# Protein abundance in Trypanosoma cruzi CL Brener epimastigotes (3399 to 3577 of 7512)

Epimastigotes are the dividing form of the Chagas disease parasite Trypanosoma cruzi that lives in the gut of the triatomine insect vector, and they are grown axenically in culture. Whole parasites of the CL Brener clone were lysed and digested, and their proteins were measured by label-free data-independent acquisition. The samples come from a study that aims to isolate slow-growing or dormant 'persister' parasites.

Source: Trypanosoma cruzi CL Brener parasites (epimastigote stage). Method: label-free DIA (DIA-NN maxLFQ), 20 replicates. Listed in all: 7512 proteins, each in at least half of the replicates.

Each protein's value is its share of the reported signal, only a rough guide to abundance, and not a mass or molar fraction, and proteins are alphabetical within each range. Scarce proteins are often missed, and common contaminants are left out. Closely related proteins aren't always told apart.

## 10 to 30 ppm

| gene | protein id | protein |
| --- | --- | --- |
| PA45-B | Q868H8 | Proline racemase B |
| Tc00.1047053416891.9 | Q4CL54 | Protein kinase, putative |
| Tc00.1047053503477.30 | Q4CUD6 | Endonuclease/exonuclease/phosphatase domain-containing protein |
| Tc00.1047053503639.20 | Q4CTJ6 | Uncharacterized protein |
| Tc00.1047053503677.10 | Q4CSB0 | mannose-6-phosphate isomerase |
| Tc00.1047053503723.20 | Q4D9N1 | C2H2-type domain-containing protein |
| Tc00.1047053503763.10 | Q4CV32 | Retrotransposon hot spot (RHS) protein, putative |
| Tc00.1047053503801.50 | Q4CYE2 | VPS37 C-terminal domain-containing protein |
| Tc00.1047053503823.70 | Q4DLH4 | Uncharacterized protein |
| Tc00.1047053503823.80 | Q4DLH3 | Cornichon protein |
| Tc00.1047053503823.90 | Q4DLH1 | Uncharacterized protein |
| Tc00.1047053503879.30 | Q4DEG3 | GPN-loop GTPase 3 |
| Tc00.1047053503893.170 | Q4DL32 | Uncharacterized protein |
| Tc00.1047053503897.110 | Q4DKN4 | Plectin-like protein, putative |
| Tc00.1047053503897.70 | Q4DKN8 | Uncharacterized protein |
| Tc00.1047053503917.28 | Q4D075 | Repressor activator protein 1 |
| Tc00.1047053503925.50 | Q4DAQ6 | Uncharacterized protein |
| Tc00.1047053504003.50 | Q4D1L6 | Uncharacterized protein |
| Tc00.1047053504035.130 | Q4DI78 | EF hand |
| Tc00.1047053504057.150 | Q4DSD8 | Right handed beta helix domain-containing protein |
| Tc00.1047053504071.20 | Q4D758 | Bardet-Biedl syndrome 2 protein |
| Tc00.1047053504089.54 | Q4DE56 | non-specific serine/threonine protein kinase |
| Tc00.1047053504147.60 | Q4DZN9 | Chaperone DnaJ protein, putative |
| Tc00.1047053504153.129 | Q4E2S0 | Uncharacterized protein |
| Tc00.1047053504175.9 | Q4CXG8 | tRNA 4-demethylwyosine synthase (AdoMet-dependent) |
| Tc00.1047053504203.20 | Q4CX51 | Sec1-like protein, putative |
| Tc00.1047053504643.20 | Q4CT69 | Small ribosomal subunit protein uS4 N-terminal domain-containing protein |
| Tc00.1047053505201.9 | Q4D2F5 | Retrotransposon hot spot (RHS) protein, putative |
| Tc00.1047053505807.130 | Q4DQH7 | Glutamine amidotransferase domain-containing protein |
| Tc00.1047053505807.160 | Q4DQH4 | Rubisco LSMT substrate-binding domain-containing protein |
| Tc00.1047053506203.50 | Q4DN10 | DnaJ chaperone protein, putative |
| Tc00.1047053506287.20 | Q4DIX7 | Uncharacterized protein |
| Tc00.1047053506301.60 | Q4D0L2 | Uncharacterized protein |
| Tc00.1047053506303.70 | Q4DN45 | MYND-type domain-containing protein |
| Tc00.1047053506375.60 | Q4DE78 | tryptophan--tRNA ligase |
| Tc00.1047053506443.60 | Q4DMF3 | Uncharacterized protein |
| Tc00.1047053506457.130 | Q4DG93 | DUF4042 domain-containing protein |
| Tc00.1047053506493.60 | Q4DE66 | Uncharacterized protein |
| Tc00.1047053506503.10 | Q4DRE5 | Methyltransferase type 11 domain-containing protein |
| Tc00.1047053506529.290 | Q4E5Q3 | Uncharacterized protein |
| Tc00.1047053506559.559 | Q4E572 | Antigenic protein, putative |
| Tc00.1047053506581.20 | Q4CY22 | Uncharacterized protein |
| Tc00.1047053506625.90 | Q4DUD2 | Rhodanese domain-containing protein |
| Tc00.1047053506629.80 | Q4DQD6 | Vesicular transport protein (CDC48 homologue), putative |
| Tc00.1047053506637.10 | Q4DD07 | Uncharacterized protein |
| Tc00.1047053506637.30 | Q4DD05 | Uncharacterized protein |
| Tc00.1047053506679.180 | Q4E085 | 3-transmembrane protein A13 |
| Tc00.1047053506739.120 | Q4DRR0 | Uncharacterized protein |
| Tc00.1047053506739.40 | Q4DRR8 | Uncharacterized protein |
| Tc00.1047053506743.110 | Q4DPP4 | Protein tyrosine phosphatase PRL-1 |
| Tc00.1047053506753.170 | Q4DLX3 | Ubiquinone biosynthesis protein COQ4 homolog 2, mitochondrial |
| Tc00.1047053506773.40 | Q4DQF9 | methylcrotonoyl-CoA carboxylase |
| Tc00.1047053506775.170 | Q4DRG8 | NADH-cytochrome B5 reductase, putative |
| Tc00.1047053506775.50 | Q4DRH9 | DUF2779 domain-containing protein |
| Tc00.1047053506797.10 | Q4DA14 | B30.2/SPRY domain-containing protein |
| Tc00.1047053506817.10 | Q4D606 | Uncharacterized protein |
| Tc00.1047053506857.30 | Q4D9J7 | TFIIS N-terminal domain-containing protein |
| Tc00.1047053506885.10 | Q4E4J6 | GDP-Man:Man(3)GlcNAc(2)-PP-Dol alpha-1,2-mannosyltransferase |
| Tc00.1047053506885.270 | Q4E4H6 | Tubulin tyrosine ligase, putative |
| Tc00.1047053506885.40 | Q4E4J2 | Uncharacterized protein |
| Tc00.1047053506925.104 | Q4E4N7 | Dynein light chain |
| Tc00.1047053506945.80 | Q4DX91 | DNA ligase |
| Tc00.1047053506989.50 | Q4DWA1 | HIT domain-containing protein |
| Tc00.1047053507023.60 | Q4DZ80 | PH domain-containing protein |
| Tc00.1047053507047.100 | Q4DPS7 | Uncharacterized protein |
| Tc00.1047053507047.140 | Q4DPS2 | Protein SDA1 |
| Tc00.1047053507057.4 | Q4CWZ4 | Myosin heavy chain, putative |
| Tc00.1047053507093.140 | Q4E1P3 | PCI domain-containing protein |
| Tc00.1047053507093.250 | Q4E1N2 | RNA-binding protein, putative |
| Tc00.1047053507105.30 | Q4DAL9 | EF-hand domain-containing protein |
| Tc00.1047053507257.110 | Q4DJG6 | F-box domain-containing protein |
| Tc00.1047053507275.30 | Q4D4W3 | Uncharacterized protein |
| Tc00.1047053507395.10 | Q4CUX8 | TLC domain-containing protein |
| Tc00.1047053507603.120 | Q4DW16 | Uncharacterized protein |
| Tc00.1047053507623.80 | Q4DF55 | Uncharacterized protein |
| Tc00.1047053507705.10 | Q4CQQ3 | PSP1 C-terminal domain-containing protein |
| Tc00.1047053507709.110 | Q4DIV3 | Uncharacterized protein |
| Tc00.1047053507709.30 | Q4DIW2 | Uncharacterized protein |
| Tc00.1047053507709.70 | Q4DIV7 | Cns1/TTC4 wheel domain-containing protein |
| Tc00.1047053507711.120 | Q4DZR6 | Uncharacterized protein |
| Tc00.1047053507711.160 | Q4DZR2 | Uncharacterized protein |
| Tc00.1047053507765.100 | Q4DFU2 | Uncharacterized protein |
| Tc00.1047053507795.50 | Q4D090 | Syntaxin, putative |
| Tc00.1047053507875.180 | Q4DWV2 | AGP2beta-2, putative |
| Tc00.1047053507883.80 | Q4D4A3 | Adenylate kinase, putative |
| Tc00.1047053507927.90 | Q4D583 | Uncharacterized protein |
| Tc00.1047053507939.50 | Q4CXK2 | Uncharacterized protein |
| Tc00.1047053507951.260 | Q4DUR7 | Signal peptide peptidase, putative |
| Tc00.1047053507991.10 | Q4DJF8 | Uncharacterized protein |
| Tc00.1047053508059.20 | Q4CXZ2 | Uncharacterized protein |
| Tc00.1047053508071.90 | Q4D5F9 | Retrotransposon hot spot (RHS) protein, putative |
| Tc00.1047053508197.20 | Q4CNF3 | ADP-ribosylation factor, putative |
| Tc00.1047053508205.10 | Q4CUA5 | Rrp15p |
| Tc00.1047053508207.194 | Q4DVL4 | Uncharacterized protein |
| Tc00.1047053508211.50 | Q4D8G8 | Uncharacterized protein |
| Tc00.1047053508265.110 | Q4D769 | DUF4201 domain-containing protein |
| Tc00.1047053508267.10 | Q4CUZ7 | ATP-grasp domain-containing protein |
| Tc00.1047053508269.30 | Q4D6B2 | Methylthioribose-1-phosphate isomerase 2 |
| Tc00.1047053508307.80 | Q4DRY7 | RNA-editing substrate-binding complex 8 protein HEAT repeats domain-containing protein |
| Tc00.1047053508357.40 | Q4D6N2 | ubiquitinyl hydrolase 1 |
| Tc00.1047053508479.310 | Q4E2I9 | Ubiquitin-like domain-containing protein |
| Tc00.1047053508501.270 | Q4DUT9 | BSD domain-containing protein |
| Tc00.1047053508543.170 | Q4DSI4 | Uncharacterized protein |
| Tc00.1047053508583.10 | Q4CPB0 | 18S rRNA (guanine(1575)-N(7))-methyltransferase Bud23 C-terminal domain-containing protein |
| Tc00.1047053508601.50 | Q4D7I0 | NADH dehydrogenase [ubiquinone] 1 alpha subcomplex subunit 13 |
| Tc00.1047053508647.270 | Q4DV37 | Malic enzyme |
| Tc00.1047053508711.40 | Q4CZK9 | Mitochondrial RNA binding protein |
| Tc00.1047053508737.154 | Q4DTH0 | Uncharacterized protein |
| Tc00.1047053508815.100 | Q4DMJ4 | Potassium channel tetramerisation-type BTB domain-containing protein |
| Tc00.1047053508911.20 | Q4D888 | J domain-containing protein |
| Tc00.1047053508911.50 | Q4D887 | protein-ribulosamine 3-kinase |
| Tc00.1047053509003.40 | Q4CW63 | Calpain-like cysteine peptidase, putative |
| Tc00.1047053509157.60 | Q4DTE0 | 1-acyl-sn-glycerol-3-phosphate acyltransferase, putative |
| Tc00.1047053509161.135 | Q4DBA8 | CHCH domain-containing protein |
| Tc00.1047053509161.34 | Q4DBB9 | Uncharacterized protein |
| Tc00.1047053509161.40 | Q4DBB8 | Centrin, putative |
| Tc00.1047053509179.100 | Q4DPZ5 | FAD-binding PCMH-type domain-containing protein |
| Tc00.1047053509233.200 | Q4DTX5 | Uncharacterized protein |
| Tc00.1047053509331.110 | Q4DQX8 | Uncharacterized protein |
| Tc00.1047053509331.74 | Q4DQY2 | Uncharacterized protein |
| Tc00.1047053509497.30 | Q4CMT4 | Arginase, putative |
| Tc00.1047053509505.20 | Q4D003 | Cilia- and flagella-associated protein 61 N-terminal domain-containing protein |
| Tc00.1047053509541.19 | Q4CRB1 | Major vault protein |
| Tc00.1047053509561.80 | Q4DDV7 | Plectin-like protein, putative |
| Tc00.1047053509569.80 | Q4DKT0 | Menorin-like domain-containing protein |
| Tc00.1047053509573.40 | Q4CUF1 | RanBP2-type domain-containing protein |
| Tc00.1047053509647.140 | Q4DPA4 | Geranylgeranyl transferase type-2 subunit alpha |
| Tc00.1047053509669.40 | Q4DP19 | Zn-finger protein, putative |
| Tc00.1047053509717.30 | Q4DMG8 | Uncharacterized protein |
| Tc00.1047053509825.30 | Q4CUE2 | Uncharacterized protein |
| Tc00.1047053509999.80 | Q4DKK6 | Uncharacterized protein |
| Tc00.1047053510069.20 | Q4CQA6 | Nodulin-like domain-containing protein |
| Tc00.1047053510121.80 | Q4DQ21 | Uncharacterized protein |
| Tc00.1047053510187.150 | Q4E4D6 | Guanylate kinase, putative |
| Tc00.1047053510311.110 | Q4DTF2 | Uncharacterized protein |
| Tc00.1047053510329.210 | Q4E3J2 | Serine/threonine protein kinase, putative |
| Tc00.1047053510349.10 | Q4D3S5 | NAD-dependent epimerase/dehydratase domain-containing protein |
| Tc00.1047053510355.230 | Q4DXG1 | Radial spoke protein 11 |
| Tc00.1047053510359.20 | Q4E568 | Paraflagellar rod component, putative |
| Tc00.1047053510439.20 | Q4CU99 | Uncharacterized protein |
| Tc00.1047053510533.170 | Q4DWZ8 | MORN repeat-containing protein 5 |
| Tc00.1047053510565.100 | Q4DPG1 | Uncharacterized protein |
| Tc00.1047053510565.179 | Q4DPF2 | HEAT repeat-containing protein 1 |
| Tc00.1047053510565.20 | Q4DPG6 | sphingolipid 4-desaturase |
| Tc00.1047053510581.20 | Q4CPV0 | adenylate cyclase |
| Tc00.1047053510597.9 | Q4CSS0 | Protein kinase, putative |
| Tc00.1047053510663.57 | Q4D0X7 | Transport protein particle (TRAPP) subunit, putative |
| Tc00.1047053510723.29 | Q4CPC1 | 1-acyl-sn-glycerol-3-phosphate acyltransferase, putative |
| Tc00.1047053510761.70 | Q4DG39 | ubiquitinyl hydrolase 1 |
| Tc00.1047053510769.30 | Q4DSU2 | U3 small nucleolar RNA-associated protein 6 N-terminal domain-containing protein |
| Tc00.1047053510911.30 | Q4CZF2 | Ras-related rab-4, putative |
| Tc00.1047053511003.210 | Q4DNS9 | hydroxyacylglutathione hydrolase |
| Tc00.1047053511051.20 | Q4D5P6 | Uncharacterized protein |
| Tc00.1047053511067.14 | Q4CW19 | BolA-like protein |
| Tc00.1047053511071.181 | Q4DHZ8 | AAA+ ATPase domain-containing protein |
| Tc00.1047053511131.80 | Q4DA60 | Uncharacterized protein |
| Tc00.1047053511229.39 | Q4D456 | Uncharacterized protein |
| Tc00.1047053511253.10 | Q4CWP1 | Kinesin-like protein, putative |
| Tc00.1047053511257.20 | Q4DGK9 | NUC153 domain-containing protein |
| Tc00.1047053511299.70 | Q4D3A0 | Mitogen-activated protein kinase |
| Tc00.1047053511303.40 | Q4DSL3 | Carnitine O-acetyltransferase, putative |
| Tc00.1047053511383.40 | Q4D8I8 | MIF4G domain-containing protein |
| Tc00.1047053511383.89 | Q4D8I3 | Clu domain-containing protein |
| Tc00.1047053511407.30 | Q4D7W0 | Uncharacterized protein |
| Tc00.1047053511491.120 | Q4DHN8 | AB hydrolase-1 domain-containing protein |
| Tc00.1047053511511.50 | Q4DT77 | C2H2-type domain-containing protein |
| Tc00.1047053511523.60 | Q4D4V0 | BSD domain-containing protein |
| Tc00.1047053511531.20 | Q4D0F6 | Uncharacterized protein |
| Tc00.1047053511577.120 | Q4DM23 | Uncharacterized protein |
| Tc00.1047053511583.30 | Q4CVF8 | Uncharacterized protein |
| Tc00.1047053511583.40 | Q4CVF7 | Tricarboxylate carrier, putative |
| Tc00.1047053511621.190 | Q4DT47 | Dual specificity protein phosphatase, putative |
| Tc00.1047053511629.20 | Q4CV85 | Uncharacterized protein |
| Tc00.1047053511647.60 | Q4D6X0 | Translation initiation factor beta propellor-like domain-containing protein |
| Tc00.1047053511671.60 | Q4DGM0 | Surface antigen 2 (CA-2), putative |
| Tc00.1047053511807.60 | Q4E1D9 | Uncharacterized protein |
| Tc00.1047053511811.20 | Q4CRN9 | EF-hand domain-containing protein |
| Tc00.1047053511857.40 | Q4D5V5 | tRNA (guanine(26)-N(2))-dimethyltransferase |
| Tc00.1047053511899.30 | Q4CT38 | Uncharacterized protein |